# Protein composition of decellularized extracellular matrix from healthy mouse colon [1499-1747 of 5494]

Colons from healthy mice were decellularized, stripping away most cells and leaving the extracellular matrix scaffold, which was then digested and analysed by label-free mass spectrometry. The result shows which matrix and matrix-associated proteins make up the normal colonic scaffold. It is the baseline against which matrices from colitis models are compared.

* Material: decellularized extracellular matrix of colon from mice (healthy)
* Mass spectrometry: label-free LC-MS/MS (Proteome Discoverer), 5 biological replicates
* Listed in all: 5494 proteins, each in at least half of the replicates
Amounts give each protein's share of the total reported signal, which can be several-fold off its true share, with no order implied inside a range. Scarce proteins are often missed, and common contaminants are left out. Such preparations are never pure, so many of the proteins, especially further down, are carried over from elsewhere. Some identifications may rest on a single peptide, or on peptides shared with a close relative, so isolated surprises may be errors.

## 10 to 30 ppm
* Ablim2, Actin-binding LIM protein 2 [usual location: cytoplasm]
* Acly, ATP-citrate synthase [usual location: cytoplasm and cytosol]
* Actbl2, Beta-actin-like protein 2 [usual location: cytoplasm and cytoskeleton]
* Acvr1, Activin receptor type-1 [usual location: membrane]
* Afap1, Actin filament-associated protein 1 [usual location: cytoplasm and cytoskeleton]
* Agap1, Arf-GAP with GTPase, ANK repeat and PH domain-containing protein 1 [usual location: cytoplasm]
* Ahctf1, Protein ELYS [usual location: chromosome and centromere]
* Ahsa1, Activator of 90 kDa heat shock protein ATPase homolog 1 [usual location: cytoplasm and cytosol]
* Ajuba, LIM domain-containing protein ajuba [usual location: cytoplasm and cytoskeleton]
* Aldh18a1, Delta-1-pyrroline-5-carboxylate synthase [usual location: mitochondrion]
* Aldh9a1, 4-trimethylaminobutyraldehyde dehydrogenase [usual location: cytoplasm and cytosol]
* Ankrd17, Ankyrin repeat domain-containing protein 17 [usual location: cytoplasm and nucleus]
* Ankrd26, Ankyrin repeat domain-containing protein 26 [usual location: cytoplasm and cytosol]
* Anxa5, Annexin A5
* Apobec3, DNA dC->dU-editing enzyme APOBEC-3 [usual location: cytoplasm]
* Apoe, Apolipoprotein E [usual location: secreted and extracellular space]
* Appl2, DCC-interacting protein 13-beta [usual location: early endosome membrane and nucleus]
* Arcn1, Coatomer subunit delta [usual location: cytoplasm and Golgi]
* Arfgap3, ADP-ribosylation factor GTPase-activating protein 3 [usual location: cytoplasm and Golgi]
* Arl6, ADP-ribosylation factor-like protein 6 [usual location: cell projection and cilium membrane]
* Arl6ip6, ADP-ribosylation factor-like protein 6-interacting protein 6 [usual location: nucleus]
* Arpc2, Actin-related protein 2/3 complex subunit 2 [usual location: cytoplasm and cytoskeleton]
* Atg3, Ubiquitin-like-conjugating enzyme ATG3 [usual location: cytoplasm]
* Atp2a3, Sarcoplasmic/endoplasmic reticulum calcium ATPase 3 [usual location: endoplasmic reticulum and sarcoplasmic reticulum membrane]
* Bag2, BAG family molecular chaperone regulator 2
* Becn1, Beclin-1 [usual location: cytoplasm and Golgi]
* Birc2, Baculoviral IAP repeat-containing protein 2 [usual location: cytoplasm and nucleus]
* Brap, BRCA1-associated protein [usual location: cytoplasm]
* Brcc3, Lys-63-specific deubiquitinase BRCC36 [usual location: nucleus and cytoplasm]
* C1s1, Complement C1s-1 subcomponent [usual location: secreted and cell surface]
* Capn2, Calpain-2 catalytic subunit [usual location: cytoplasm and cell membrane]
* Card9, Caspase recruitment domain-containing protein 9 [usual location: cytoplasm]
* Casp12, Caspase-12
* Cbx5, Chromobox protein homolog 5 [usual location: nucleus and chromosome]
* Ccdc186, Coiled-coil domain-containing protein 186
* Ccl28, C-C motif chemokine 28 [usual location: secreted]
* Cct2, T-complex protein 1 subunit beta [usual location: cytoplasm]
* Cdc123, Translation initiation factor eIF2 assembly protein [usual location: cytoplasm]
* Cdh1, Cadherin-1 [usual location: cell junction and adherens junction]
* Cdk17, Cyclin-dependent kinase 17
* Cdk5, Cyclin-dependent kinase 5 [usual location: nucleus and cytoplasm]
* Celf2, CUGBP Elav-like family member 2 [usual location: nucleus and cytoplasm]
* Cep170b, Centrosomal protein of 170 kDa protein B [usual location: cytoplasm and cytoskeleton]
* Cep85, Centrosomal protein of 85 kDa [usual location: cytoplasm and cytoskeleton]
* Chuk, Inhibitor of nuclear factor kappa-B kinase subunit alpha [usual location: cytoplasm and nucleus]
* Cog5, Conserved oligomeric Golgi complex subunit 5 [usual location: cytoplasm and cytosol]
* Cog6, Conserved oligomeric Golgi complex subunit 6 [usual location: Golgi]
* Coro1c, Coronin-1C [usual location: cell membrane and cell projection]
* Cox6b1, Cytochrome c oxidase subunit 6B1 [usual location: mitochondrion]
* Cs, Citrate synthase, mitochondrial [usual location: mitochondrion]
* Csnk1a1, Casein kinase I isoform alpha [usual location: cytoplasm and cytoskeleton]
* Ctnna2, Catenin alpha-2 [usual location: cell membrane and cytoplasm]
* Cttn, Src substrate cortactin [usual location: cytoplasm and cytoskeleton]
* Cxcl13, C-X-C motif chemokine 13 [usual location: secreted]
* Cybb, NADPH oxidase 2 [usual location: cell membrane]
* Cyth4, Cytohesin-4 [usual location: cell membrane]
* Daam2, Disheveled-associated activator of morphogenesis 2
* Dab2, Disabled homolog 2 [usual location: cytoplasmic vesicle and clathrin-coated vesicle membrane]
* Dcaf8, DDB1- and CUL4-associated factor 8 [usual location: nucleus and cytoplasm]
* Dclk1, Serine/threonine-protein kinase DCLK1
* Ddost, Dolichyl-diphosphooligosaccharide--protein glycosyltransferase 48 kDa subunit [usual location: endoplasmic reticulum]
* Ddrgk1, DDRGK domain-containing protein 1 [usual location: endoplasmic reticulum]
* Ddx41, Probable ATP-dependent RNA helicase DDX41 [usual location: nucleus and cytoplasm]
* Ddx6, Probable ATP-dependent RNA helicase DDX6 [usual location: cytoplasm and p-body]
* Depdc1b, DEP domain-containing protein 1B
* Dgkz, Diacylglycerol kinase zeta [usual location: nucleus and cytoplasm]
* Dhx32, Putative pre-mRNA-splicing factor ATP-dependent RNA helicase DHX32 [usual location: nucleus and mitochondrion]
* Dis3, Exosome complex exonuclease RRP44 [usual location: cytoplasm and nucleus]
* Dlat, Dihydrolipoyllysine-residue acetyltransferase component of pyruvate dehydrogenase complex, mitochondrial [usual location: mitochondrion]
* Dmxl1, DmX-like protein 1
* Dnajb4, DnaJ homolog subfamily B member 4 [usual location: cytoplasm and cell membrane]
* Dok1, Docking protein 1 [usual location: cytoplasm and nucleus]
* Drc12, Dynein regulatory complex protein 12 [usual location: cytoplasm and cytoskeleton]
* Dus3l, tRNA-dihydrouridine(47) synthase [NAD(P)(+)]-like
* Eef1d, Elongation factor 1-delta [usual location: nucleus]
* Eefsec, Selenocysteine-specific elongation factor [usual location: cytoplasm and nucleus]
* Eif4e2, Eukaryotic translation initiation factor 4E type 2 [usual location: cytoplasm and p-body]
* Eif4enif1, Eukaryotic translation initiation factor 4E transporter [usual location: cytoplasm and nucleus]
* Elmod2, ELMO domain-containing protein 2
* Elp2, Elongator complex protein 2 [usual location: cytoplasm and nucleus]
* Ep300, Histone acetyltransferase p300 [usual location: cytoplasm and nucleus]
* Ephb4, Ephrin type-B receptor 4 [usual location: cell membrane]
* Eppk1, Epiplakin [usual location: cytoplasm and cytoskeleton]
* Erbin, Erbin [usual location: cell junction and hemidesmosome]
* Etv6, Transcription factor ETV6 [usual location: nucleus]
* Ezh1, Histone-lysine N-methyltransferase EZH1 [usual location: nucleus]
* F9, Coagulation factor IX [usual location: secreted]
* Farp2, FERM, ARHGEF and pleckstrin domain-containing protein 2
* Fhl5, Four and a half LIM domains protein 5 [usual location: nucleus]
* Fmo5, Flavin-containing monooxygenase 5 [usual location: microsome membrane and endoplasmic reticulum]
* Foxf1, Forkhead box protein F1 [usual location: nucleus]
* G2e3, G2/M phase-specific E3 ubiquitin-protein ligase [usual location: nucleus and nucleolus]
* Gab2, GRB2-associated-binding protein 2 [usual location: cytoplasm and cell membrane]
* Glipr2, Golgi-associated plant pathogenesis-related protein 1 [usual location: Golgi]
* Glo1, Lactoylglutathione lyase
* Gna12, Guanine nucleotide-binding protein subunit alpha-12 [usual location: cell membrane and lateral cell membrane]
* Gnai3, Guanine nucleotide-binding protein G(i) subunit alpha-3 [usual location: cytoplasm and cell membrane]
* Gnaq, Guanine nucleotide-binding protein G(q) subunit alpha [usual location: cell membrane and Golgi]
* Gnl2, Nucleolar GTP-binding protein 2 [usual location: nucleus and nucleolus]
* Gpam, Glycerol-3-phosphate acyltransferase 1, mitochondrial [usual location: mitochondrion]
* Grem2, Gremlin-2 [usual location: secreted]
* Gstp1, Glutathione S-transferase P 1 [usual location: cytoplasm and mitochondrion]
* Gstt1, Glutathione S-transferase theta-1 [usual location: cytoplasm and nucleus]
* Gtf3c5, General transcription factor 3C polypeptide 5 [usual location: nucleus]
* H1-4, Histone H1.4 [usual location: nucleus and chromosome]
* Hmgb1, High mobility group protein B1 [usual location: nucleus and cytoplasm]
* Hnrnpa1, Heterogeneous nuclear ribonucleoprotein A1 [usual location: nucleus and cytoplasm]
* Homer1, Homer protein homolog 1 [usual location: cytoplasm and postsynaptic density]
* Hsd17b10, 3-hydroxyacyl-CoA dehydrogenase type-2 [usual location: mitochondrion]
* Hspb6, Heat shock protein beta-6 [usual location: cytoplasm and nucleus]
* Iap, IgE-binding protein
* Ifi205a, Interferon-activable protein 205-A [usual location: nucleus]
* Impdh2, Inosine-5'-monophosphate dehydrogenase 2 [usual location: cytoplasm and nucleus]
* Irag1, Inositol 1,4,5-triphosphate receptor associated 1 [usual location: membrane and cytoplasm]
* Irak1, Interleukin-1 receptor-associated kinase 1 [usual location: cytoplasm and nucleus]
* Itih3, Inter-alpha-trypsin inhibitor heavy chain H3 [usual location: secreted]
* Itln1, Intelectin-1a [usual location: cell membrane and secreted]
* Itpkc, Inositol-trisphosphate 3-kinase C [usual location: nucleus and cytoplasm]
* Itprid2, Protein ITPRID2 [usual location: cytoplasm]
* Kdm5c, Lysine-specific demethylase 5C [usual location: nucleus]
* Kmt5c, Histone-lysine N-methyltransferase KMT5C [usual location: nucleus and chromosome]
* Kras, GTPase KRas [usual location: cell membrane and endomembrane system]
* Lig3, DNA ligase 3 [usual location: nucleus]
* Llgl2, LLGL scribble cell polarity complex component 2 [usual location: cytoplasm]
* Lrch1, Leucine-rich repeat and calponin homology domain-containing protein 1 [usual location: cytoplasm]
* Lrrk1, Leucine-rich repeat serine/threonine-protein kinase 1 [usual location: cytoplasm and cell membrane]
* Lsg1, Large subunit GTPase 1 homolog [usual location: cytoplasm and endoplasmic reticulum]
* Lzts2, Leucine zipper putative tumor suppressor 2 [usual location: cytoplasm and cytoskeleton]
* Map2k4, Dual specificity mitogen-activated protein kinase kinase 4 [usual location: cytoplasm and nucleus]
* Map3k5, Mitogen-activated protein kinase kinase kinase 5 [usual location: cytoplasm and endoplasmic reticulum]
* Mapk1, Mitogen-activated protein kinase 1 [usual location: cytoplasm and cytoskeleton]
* Mff, Mitochondrial fission factor [usual location: mitochondrion and peroxisome]
* Mical2, [F-actin]-monooxygenase MICAL2 [usual location: cytoplasm and nucleus]
* Mlf2, Myeloid leukemia factor 2 [usual location: cytoplasm and nucleus]
* Mlst8, Target of rapamycin complex subunit LST8 [usual location: lysosome and cytoplasm]
* Mon2, Protein MON2 homolog [usual location: early endosome membrane]
* Mtfr1l, Mitochondrial fission regulator 1-like [usual location: mitochondrion]
* Mutyh, Adenine DNA glycosylase [usual location: nucleus and mitochondrion]
* Myg1, MYG1 exonuclease [usual location: nucleus and nucleoplasm]
* Myo7a, Unconventional myosin-VIIa [usual location: cytoplasm and cell cortex]
* Nab2, NGFI-A-binding protein 2 [usual location: nucleus]
* Ncoa5, Nuclear receptor coactivator 5 [usual location: nucleus]
* Ndufs2, NADH dehydrogenase [ubiquinone] iron-sulfur protein 2, mitochondrial [usual location: mitochondrion]
* Ndufv1, NADH dehydrogenase [ubiquinone] flavoprotein 1, mitochondrial [usual location: mitochondrion]
* Nisch, Nischarin [usual location: cell membrane and cytoplasm]
* Nkiras2, NF-kappa-B inhibitor-interacting Ras-like protein 2 [usual location: cytoplasm]
* Nmral1, NmrA-like family domain-containing protein 1 [usual location: cytoplasm and perinuclear region]
* Nol9, Polynucleotide 5'-hydroxyl-kinase NOL9 [usual location: nucleus and nucleolus]
* Nsun5, 28S rRNA (cytosine-C(5))-methyltransferase [usual location: nucleus and nucleolus]
* Nup107, Nuclear pore complex protein Nup107 [usual location: nucleus and nuclear pore complex]
* Nup58, Nucleoporin p58/p45 [usual location: nucleus and nuclear pore complex]
* Oas1a, 2'-5'-oligoadenylate synthase 1A [usual location: cytoplasm and mitochondrion]
* Osbpl5, Oxysterol-binding protein-related protein 5 [usual location: endoplasmic reticulum]
* Osbpl8, Oxysterol-binding protein-related protein 8 [usual location: endoplasmic reticulum and nucleus]
* P01631, Ig kappa chain V-II region 26-10
* Pcsk1, Neuroendocrine convertase 1 [usual location: cytoplasmic vesicle and secretory vesicle]
* Pdcd11, Protein RRP5 homolog [usual location: nucleus and nucleolus]
* Pde3b, cGMP-inhibited 3',5'-cyclic phosphodiesterase 3B [usual location: membrane]
* Pdlim2, PDZ and LIM domain protein 2 [usual location: cytoplasm and cytoskeleton]
* Pds5a, Sister chromatid cohesion protein PDS5 homolog A [usual location: nucleus]
* Peak1, Inactive tyrosine-protein kinase PEAK1 [usual location: cytoplasm and cytoskeleton]
* Pik3r4, Phosphoinositide 3-kinase regulatory subunit 4 [usual location: late endosome and cytoplasmic vesicle]
* Pip4p2, Type 2 phosphatidylinositol 4,5-bisphosphate 4-phosphatase [usual location: late endosome membrane and lysosome]
* Pkn1, Serine/threonine-protein kinase N1 [usual location: cytoplasm and nucleus]
* Plxnc1, Plexin-C1 [usual location: membrane]
* Pogz, Pogo transposable element with ZNF domain [usual location: nucleus and chromosome]
* Poldip3, Polymerase delta-interacting protein 3 [usual location: nucleus and cytoplasm]
* Ppm1g, Protein phosphatase 1G [usual location: nucleus and membrane]
* Ppp1r9b, Neurabin-2 [usual location: cytoplasm and cytoskeleton]
* Ppp4c, Serine/threonine-protein phosphatase 4 catalytic subunit [usual location: cytoplasm and nucleus]
* Prex1, Phosphatidylinositol 3,4,5-trisphosphate-dependent Rac exchanger 1 protein [usual location: cytoplasm and cytosol]
* Prkcq, Protein kinase C theta type [usual location: cytoplasm and cell membrane]
* Psmd1, 26S proteasome non-ATPase regulatory subunit 1
* Psmd11, 26S proteasome non-ATPase regulatory subunit 11
* Psmd3, 26S proteasome non-ATPase regulatory subunit 3
* Pura, Transcriptional activator protein Pur-alpha [usual location: nucleus]
* Purb, Transcriptional regulator protein Pur-beta [usual location: nucleus]
* Rab29, Ras-related protein Rab-7L1 [usual location: cell membrane and cytoplasm]
* Rab3gap1, Rab3 GTPase-activating protein catalytic subunit [usual location: cytoplasm and endoplasmic reticulum]
* Rab3gap2, Rab3 GTPase-activating protein non-catalytic subunit [usual location: cytoplasm and endoplasmic reticulum]
* Rae1, mRNA export factor [usual location: cytoplasm and nucleus]
* Rasal3, RAS protein activator like-3 [usual location: cytoplasm and cell cortex]
* Rasip1, Ras-interacting protein 1 [usual location: cytoplasm and perinuclear region]
* Rbm39, RNA-binding protein 39 [usual location: nucleus]
* Rel, Proto-oncogene c-Rel [usual location: nucleus]
* Relb, Transcription factor RelB [usual location: nucleus and cytoplasm]
* Rfc1, Replication factor C subunit 1 [usual location: nucleus]
* Rfc3, Replication factor C subunit 3 [usual location: nucleus]
* Rfk, Riboflavin kinase [usual location: cytoplasm]
* Rnf20, E3 ubiquitin-protein ligase BRE1A [usual location: nucleus]
* Rnpep, Aminopeptidase B [usual location: secreted]
* Rpl23a, Large ribosomal subunit protein uL23 [usual location: cytoplasm and nucleus]
* Rpn2, Dolichyl-diphosphooligosaccharide--protein glycosyltransferase subunit 2 [usual location: endoplasmic reticulum]
* Rragc, Ras-related GTP-binding protein C [usual location: cytoplasm and nucleus]
* RTRAF, RNA transcription, translation and transport factor protein [usual location: nucleus and cytoplasm]
* Rufy3, Protein RUFY3 [usual location: cytoplasm and endomembrane system]
* S100a10, Protein S100-A10
* Sec23b, Protein transport protein Sec23B [usual location: cytoplasmic vesicle and copii-coated vesicle membrane]
* Sec23ip, SEC23-interacting protein [usual location: cytoplasmic vesicle and copii-coated vesicle membrane]
* Septin11, Septin-11 [usual location: cytoplasm and cytoskeleton]
* Septin4, Septin-4 [usual location: cytoplasm and cell projection]
* Serpinb6, Serpin B6 [usual location: cytoplasm]
* Skp1, S-phase kinase-associated protein 1
* Slfn9, Schlafen family member 9 [usual location: cytoplasm]
* Snrpd2, Small nuclear ribonucleoprotein Sm D2 [usual location: cytoplasm and cytosol]
* Snx20, Sorting nexin-20 [usual location: early endosome membrane and cell membrane]
* Spcs2, Signal peptidase complex subunit 2 [usual location: endoplasmic reticulum]
* Srrt, Serrate RNA effector molecule homolog [usual location: nucleus and nucleoplasm]
* Ssb, Lupus La protein homolog [usual location: nucleus]
* Sst, Somatostatin [usual location: secreted]
* Svs4, Seminal vesicle secretory protein 4 [usual location: secreted and extracellular space]
* Syncrip, Heterogeneous nuclear ribonucleoprotein Q [usual location: nucleus and nucleoplasm]
* Tacc1, Transforming acidic coiled-coil-containing protein 1 [usual location: cytoplasm and nucleus]
* Tapbp, Tapasin [usual location: endoplasmic reticulum]
* Tbc1d15, TBC1 domain family member 15 [usual location: cytoplasm]
* Tcf25, Ribosome quality control complex subunit TCF25 [usual location: nucleus and cytoplasm]
* Tecr, Very-long-chain enoyl-CoA reductase [usual location: endoplasmic reticulum]
* Tepsin, AP-4 complex accessory subunit Tepsin [usual location: Golgi and cytoplasmic vesicle]
* Thap11, THAP domain-containing protein 11 [usual location: nucleus and cytoplasm]
* Thrap3, Thyroid hormone receptor-associated protein 3 [usual location: nucleus and nucleoplasm]
* Timp3, Metalloproteinase inhibitor 3 [usual location: secreted and extracellular space]
* Tjap1, Tight junction-associated protein 1 [usual location: Golgi and cell junction]
* Tm9sf2, Transmembrane 9 superfamily member 2 [usual location: endosome membrane and Golgi]
* Tmub1, Transmembrane and ubiquitin-like domain-containing protein 1 [usual location: membrane and postsynaptic cell membrane]
* Tnfsf13, Tumor necrosis factor ligand superfamily member 13 [usual location: secreted]
* Top2b, DNA topoisomerase 2-beta [usual location: nucleus and nucleolus]
* Tp53i13, Tumor protein p53-inducible protein 13 [usual location: cell membrane and cytoplasm]
* Tpi1, Triosephosphate isomerase [usual location: cytoplasm]
* Tpp1, Tripeptidyl-peptidase 1 [usual location: lysosome and melanosome]
* Trim14, Tripartite motif-containing protein 14 [usual location: mitochondrion and cytoplasmic vesicle]
* Trmt2a, tRNA (uracil-5-)-methyltransferase homolog A [usual location: cytoplasm and cytosol]
* Tsc22d1, TSC22 domain family protein 1 [usual location: cytoplasm and nucleus]
* Ube3c, Ubiquitin-protein ligase E3C
* Ubr2, E3 ubiquitin-protein ligase UBR2 [usual location: nucleus and chromosome]
* Uck2, Uridine-cytidine kinase 2
* Usp4, Ubiquitin carboxyl-terminal hydrolase 4 [usual location: cytoplasm and nucleus]
* Vcp, Transitional endoplasmic reticulum ATPase [usual location: cytoplasm and cytosol]
* Vil1, Villin-1 [usual location: cytoplasm and cytoskeleton]
* Wdr5, WD repeat-containing protein 5 [usual location: nucleus]
* Wdr6, tRNA (34-2'-O)-methyltransferase regulator WDR6 [usual location: cytoplasm]
* Wdr7, WD repeat-containing protein 7
* Wwp1, NEDD4-like E3 ubiquitin-protein ligase WWP1 [usual location: cytoplasm and cell membrane]
* Xab2, Pre-mRNA-splicing factor SYF1 [usual location: nucleus]
* Xrn1, 5'-3' exoribonuclease 1 [usual location: cytoplasm]
* Yars2, Tyrosine--tRNA ligase, mitochondrial [usual location: mitochondrion]
* Zbp1, Z-DNA-binding protein 1 [usual location: cytoplasm and nucleus]
* Zcchc24, Zinc finger CCHC domain-containing protein 24
* Zmym4, Zinc finger MYM-type protein 4
* Zswim8, Zinc finger SWIM domain-containing protein 8 [usual location: cytoplasm and cytosol]